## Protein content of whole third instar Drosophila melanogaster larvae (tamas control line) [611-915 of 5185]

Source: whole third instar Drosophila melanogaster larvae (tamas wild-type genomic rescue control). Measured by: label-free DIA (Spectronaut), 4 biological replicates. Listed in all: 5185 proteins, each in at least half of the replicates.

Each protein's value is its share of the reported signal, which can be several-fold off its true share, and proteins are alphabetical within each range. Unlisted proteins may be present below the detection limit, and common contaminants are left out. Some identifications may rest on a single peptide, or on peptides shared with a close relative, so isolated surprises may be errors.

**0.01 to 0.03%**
825-Oak (825-Oak); Acer (Angiotensin-converting enzyme-related protein); Acox1 (Acyl-coenzyme A oxidase 1); Acsl (long-chain-fatty-acid--CoA ligase); Adi1 (Acireductone dioxygenase); Adk2 (Adenosine kinase); Agpat3 (1-Acylglycerol-3-phosphate O-acyltransferase 3, isoform E); Agpat4 (1-Acylglycerol-3-phosphate O-acyltransferase 4, isoform A); Agxt (Alanine--glyoxylate aminotransferase); AIMP1 (AaRS-interacting multifunctional protein 1); AlaRS (Alanine--tRNA ligase, cytoplasmic); Alp1 (alkaline phosphatase); alpha-PheRS (Phenylalanine--tRNA ligase alpha subunit); alphaSnap (Alpha-soluble NSF attachment protein).
Ama (Protein amalgam); anon-WO0118547.327 (Uncharacterized protein, isoform A); AP-1-2beta (AP complex subunit beta); ApepP (Xaa-Pro aminopeptidase ApepP); Ar2 (Uncharacterized protein, isoform A); AspRS (Aspartate--tRNA ligase, cytoplasmic); ATPsynE (ATP synthase F(0) complex subunit e, mitochondrial); Bacc (Bacchus); bai (Transmembrane emp24 domain-containing protein bai); ball (Nucleosomal histone kinase 1); BcDNA:LP01642 (GEO09033p1); bchs (Blue cheese); bero (UPAR/Ly6 domain-containing protein bero); BEST:GH25016 (RE42475p).
beta'COP (Coatomer subunit beta'); BG:DS01759.2 (Uncharacterized protein, isoform A); bgm (Very long-chain-fatty-acid--CoA ligase bubblegum); bnb (Protein bangles and beads); Bsg (Basigin, isoform A); bun (Protein bunched, class 2/F/G isoform); CAH1 (Carbonic anhydrase); capt (Adenylyl cyclase-associated protein); Ccs (Superoxide dismutase [Cu-Zn]); CCT4 (T-complex protein 1 subunit delta); CG10953-PA (RE04224p); CG11005 (LD44221p); CG11688 (Aminopeptidase); CG1354 (Obg-like ATPase 1).
CG1733 (LD47544p); CG32920 (RE23139p1); CG3950 (Uncharacterized protein, isoform T); CG5518 (Uncharacterized protein, isoform C); CG7477 (RE59232p); CG7860 (Probable isoaspartyl peptidase/L-asparaginase CG7860); CG9338 (UPAR/Ly6 domain-containing protein CG9338); Chchd3 (Coiled-coil-helix-coiled-coil-helix domain containing 3); CHOp24 (CHOp24, isoform A); cl (Thioredoxin domain-containing protein 17); Clc (Clathrin light chain); cora (Protein 4.1 homolog); coro (Coronin); COX7B (RH19679p).
Cp190 (Centrosome-associated zinc finger protein Cp190); Cpr49Af (Cuticular protein 49Af, isoform A); Cpr57A (Cuticular protein 57A, isoform A); Cpr65Av (Cuticular protein 65Av); CRAT (Carnitine O-Acetyl-Transferase, isoform E); Cse1 (Exportin-2); CT24026 (Alpha-galactosidase); CT37177 (FI01556p); Cyp1 (Peptidyl-prolyl cis-trans isomerase); Cyp28a5 (Probable cytochrome P450 28a5); Cyp4d1 (Cytochrome P450 4d1); Cyp4g1 (Cytochrome P450 4g1); Cyp6a14 (Probable cytochrome P450 6a14); Cyp6a17 (Probable cytochrome P450 6a17).
Cyp6d5 (Probable cytochrome P450 6d5); Cyp9f2 (Probable cytochrome P450 9f2); D2hgdh (D-2-hydroxyglutarate dehydrogenase, mitochondrial); Dhc64C (Dynein heavy chain, cytoplasmic); dj-1beta (Protein dj-1beta); Dmel\CG10472 (RE65433p); Dmel\CG11370 (Uncharacterized protein, isoform B); Dmel\CG11961 (FXNA-like protease); Dmel\CG1236 (Glyoxylate reductase/hydroxypyruvate reductase); Dmel\CG12519 (GEO09638p1); Dmel\CG13492 (DUF753 domain-containing protein); Dmel\CG13962 (Uncharacterized protein, isoform A); Dmel\CG14258 (Uncharacterized protein); Dmel\CG14419 (RH61722p).
Dmel\CG14715 (peptidylprolyl isomerase); Dmel\CG15211 (RE01453p); Dmel\CG15425 (IP08114p); Dmel\CG15717 (CG15717-PA); Dmel\CG18135 (Uncharacterized protein, isoform E); Dmel\CG18547 (IP11040p); Dmel\CG1907 (Mitochondrial 2-oxoglutarate/malate carrier protein); Dmel\CG2233 (GH20802p); Dmel\CG2915 (Zinc carboxypeptidase A 1); Dmel\CG31086 (Uncharacterized protein, isoform A); Dmel\CG31313 (GEO08217p1); Dmel\CG31548 (Ketoreductase domain-containing protein); Dmel\CG32249 (LP04239p); Dmel\CG42846 (Uncharacterized protein).
Dmel\CG4390 (S-formylglutathione hydrolase); Dmel\CG5254 (Mitochondrial 2-oxodicarboxylate carrier); Dmel\CG5577 (GH10306p); Dmel\CG5773 (CG5773 protein); Dmel\CG6726 (N-acyl-aliphatic-L-amino acid amidohydrolase); Dmel\CG6891 (Coactosin-like protein); Dmel\CG7675 (GH26851p); Dmel\CG8778 (SD19268p); Dmel\CG9021 (LP05310p); Dmel\CG9380 (Uncharacterized protein, isoform D); Dmel\CG9391 (Inositol-1-monophosphatase); Dmel\CG9498 (FI04444p); Dmel\CG9512 (GH11762p); Dmel\CG9581 (GH19483p).
Droj2 (DnaJ-like-2, isoform A); Drp1 (dynamin GTPase); Eb1 (Eb1, isoform A); EbpIII (Ejaculatory bulb-specific protein 3); Ech1; eEF1alpha2 (Elongation factor 1-alpha 2); EG:125H10.1 (SD17974p); eIF1 (Eukaryotic translation initiation factor eIF1); eIF3b (Eukaryotic translation initiation factor 3 subunit B); eIF3c (Eukaryotic translation initiation factor 3 subunit C); eIF3d1 (Eukaryotic translation initiation factor 3 subunit D-1); eIF3h (Eukaryotic translation initiation factor 3 subunit H); eIF3i (Eukaryotic translation initiation factor 3 subunit I); eIF3k (Eukaryotic translation initiation factor 3 subunit K).
eIF3l (Eukaryotic translation initiation factor 3 subunit L); eIF4G1 (Eukaryotic translation initiation factor 4G1, isoform A); eIF4H1 (Eukaryotic translation initiation factor 4H); EndoGI (Endonuclease G inhibitor, isoform A); eRF3 (Eukaryotic translation release factor 3, isoform A); ergic53 (Ergic53, isoform A); Fas2 (Fasciclin-2); FASN3 (Fatty acid synthase); fax (Failed axon connections); FBgn 32261 (Large ribosomal subunit protein mL62); Fim (FI19014p1); Fit1 (Unc-112-related protein); Fkbp59 (FK506-binding protein 59); Fnta (Protein farnesyltransferase/geranylgeranyltransferase type-1 subunit alpha).
Frq1/Frq2 (Frequenin-1); Fundc1 (RE45833p); gammaCOP (Coatomer subunit gamma); Gbp2 (GH14572p); GC1 (Mitochondrial glutamate carrier 2); GILT1 (GILT-like protein 1); Gip (Putative hydroxypyruvate isomerase); Gldc (Glycine cleavage system P protein); GluProRS (Bifunctional glutamate/proline--tRNA ligase); GlyRS (Glycine--tRNA ligase); Gnmt (Glycine N-methyltransferase); Gpo1 (Glycerol-3-phosphate dehydrogenase); Grx3 (LD40224p); Grx5 (Glutaredoxin-related protein 5, mitochondrial).
GstO2 (Glutathione S transferase O2, isoform B); GstT4 (GH16740p); Hacl (2-hydroxyacyl-CoA lyase); Hex-A (Phosphotransferase); HINT1 (Histidine triad nucleotide binding protein 1, isoform B); HIP/HIP-R (Hsc70-interacting protein 1); Hml (Hemolectin, isoform A); Hmu (Adipocyte plasma membrane-associated protein Hemomucin); Hrb87F (Heterogeneous nuclear ribonucleoprotein 87F); Hsdl2 (Hydroxysteroid dehydrogenase-like protein 2); hui (CG10200); Idgf3 (Chitinase-like protein Idgf3); Jabba (Jabba, isoform H); Jheh1 (Epoxide hydrolase).
Jon99Cii/Jon99Ciii (Serine protease 1); Kap-alpha3 (Importin subunit alpha); Karybeta3 (FI07923p); Khc (Kinesin heavy chain); Kr-h2 (Krueppel homolog 2); kra (Protein krasavietz); l(2)k04810 (lysozyme); l(2)k09913 (Lethal (2) k09913, isoform F); La (La protein homolog); LanA (Laminin subunit alpha); LanB1 (Laminin subunit beta-1); LanB2 (Laminin subunit gamma-1); Lcp65Ag3 (FI01403p); Ldsdh1 (Short-chain dehydrogenase/reductase 3).
LysRS (Lysine--tRNA ligase); Mal-A3 (Maltase A3); MAP1A (Methionine aminopeptidase); Map205 (205 kDa microtubule-associated protein); Mccc1 (GM14617p); mEFTu1 (Elongation factor Tu); mesh (Protein mesh); Mitofilin (MICOS complex subunit Mic60); Mpc1 (Mitochondrial pyruvate carrier 1); MSBP (LD12946p); msk (D-Importin 7/RanBP7); mt:ATPase8 (ATP synthase protein 8); Myo61F (Unconventional myosin IC); Nap1 (LD21576p).
ND-19 (NADH dehydrogenase [ubiquinone] 1 alpha subcomplex subunit 8); ND-20 (Probable NADH dehydrogenase [ubiquinone] iron-sulfur protein 7, mitochondrial); ND-30 (NADH dehydrogenase [ubiquinone] iron-sulfur protein 3, mitochondrial); ND-39 (NADH dehydrogenase [ubiquinone] 1 alpha subcomplex subunit 9, mitochondrial); ND-49 (Complex I-49kD); ND-51 (NADH dehydrogenase [ubiquinone] flavoprotein 1, mitochondrial); ND-51L1 (NADH dehydrogenase [ubiquinone] flavoprotein 1, mitochondrial); ND-B12 (NADH dehydrogenase [ubiquinone] 1 beta subcomplex subunit 3); ND-B14.5A (NADH dehydrogenase [ubiquinone] 1 alpha subcomplex subunit 7); ND-B16.6 (NADH dehydrogenase [ubiquinone] 1 alpha subcomplex subunit 13); ND-B17.2 (NADH dehydrogenase [ubiquinone] 1 alpha subcomplex subunit 12); ND-B22 (NADH dehydrogenase [ubiquinone] 1 beta subcomplex subunit 9); NimB2 (HL01444p); NP15.6 (NADH dehydrogenase [ubiquinone] 1 beta subcomplex subunit 11, mitochondrial).
Nrg (Neuroglian); NTPase (nucleoside diphosphate phosphatase); nudC (Nuclear migration protein nudC); nw (Narrow, isoform E); Obp83g (GEO07581p1); Obp99a (General odorant-binding protein 99a); obst-E (Protein obstructor-E); OstDelta (Dolichyl-diphosphooligosaccharide--protein glycosyltransferase subunit 2); ox (Cytochrome b-c1 complex subunit 9); P32 (CG6459 protein); Pdxk (Pyridoxal kinase); pepCG10602 (Leukotriene A(4) hydrolase); Peritrophin-15a (Peritrophin-15a); Pfas (Phosphoribosylformylglycinamidine synthase).
Pfdn1 (GEO07746p1); Pgls (Probable 6-phosphogluconolactonase); Phgdh (GH03305p); Phk-3 (GEO07322p1); PIP4K (Phosphatidylinositol 5-phosphate 4-kinase, isoform A); Pka-R1 (cAMP-dependent protein kinase type I regulatory subunit); PMCA (Calcium-transporting ATPase); Pmm2 (Phosphomannomutase); Pp2A-29B (Serine/threonine-protein phosphatase PP2A 65 kDa regulatory subunit); Ppn (Papilin); Prestin (FI18412p1); Prosalpha1 (Proteasome subunit alpha type-6); Prosbeta4 (Proteasome subunit beta); Prosbeta5 (Proteasome subunit beta).
Prp16 (RNA helicase); Prps (ribose-phosphate diphosphokinase); Psf2 (Probable DNA replication complex GINS protein PSF2); pyd3 (Beta-ureidopropionase); Rab1 (FI01544p); Rab5 (Ras-related protein Rab5); Rab7 (Ras-related protein Rab7); Rad23 (UV excision repair protein RAD23); RAF2 (LD37257p); Rbp1 (RNA-binding protein 1); Rer1 (Protein RER1); Rho1 (Ras-like GTP-binding protein Rho1); RIC-3 (RIC3 acetylcholine receptor chaperone, isoform C); ringer (Tubulin polymerization-promoting protein homolog).
Rm62 (ATP-dependent RNA helicase p62); RpL13A (Large ribosomal subunit protein uL13); RpL15 (Large ribosomal subunit protein eL15); RpL17 (Large ribosomal subunit protein uL22); RpL37-1 (Large ribosomal subunit protein eL37A); Rpn3 (Probable 26S proteasome non-ATPase regulatory subunit 3); Rpn5 (GH11341p); Rpn6 (26S proteasome non-ATPase regulatory subunit 11); RpS15 (40S ribosomal protein S15); RpS20 (Small ribosomal subunit protein uS10); RpS24 (40S ribosomal protein S24); Rpt2 (26S proteasome regulatory subunit 4); SC35 (LD32469p); ScsbetaA (Succinate--CoA ligase [ADP-forming] subunit beta, mitochondrial).
ScsbetaG (Succinate--CoA ligase [GDP-forming] subunit beta, mitochondrial); Sdb (SAXO downstream of blistered); Sec24CD (Secretory 24CD, isoform C); SEC61G1/Sec61gamma (Protein transport protein Sec61 gamma-1 subunit); serp (FI03450p); SerRS (serine--tRNA ligase); Sgsf (Salivary gland-derived secreted factor); Sgt (LD24721p); shot (Short stop, isoform H); sicily (NADH dehydrogenase (ubiquinone) complex I, assembly factor 6 homolog); smid (Smallminded protein); SpdS (Spermidine synthase, isoform A); Sph35 (Phenoloxidase-activating factor 2); Spn43Ab (FI01422p).
Sps1 (Inactive selenide, water dikinase-like protein); sqh (Myosin regulatory light chain sqh); Srp68 (Signal recognition particle subunit SRP68); Stip1 (Stress-induced-phosphoprotein 1); Syp (Syncrip, isoform R); tapas (MIP19735p); Tdp1 (Tyrosyl-DNA phosphodiesterase 1); Tecr (very-long-chain enoyl-CoA reductase); TotA (Protein Turandot A); Trxr1 (Thioredoxin reductase 1, mitochondrial); Tsp66A-RC (MIP06256p); Ufm1 (Ubiquitin-fold modifier 1); Ugt303B1 (IP12025p); Ugt37A2 (UDP-glycosyltransferase family 37 member A2).
und (Methionine aminopeptidase 2); Usp14 (Ubiquitin carboxyl-terminal hydrolase); veil (5'-nucleotidase); verm (Vermiform, isoform I); Vha14-1 (V-type proton ATPase subunit F 1); Vha68-1 (V-type proton ATPase catalytic subunit A isoform 1); vib (MIP08680p); Vinc (Vinculin); Vps4 (vesicle-fusing ATPase); wdp (Protein windpipe); yps (LD37574p).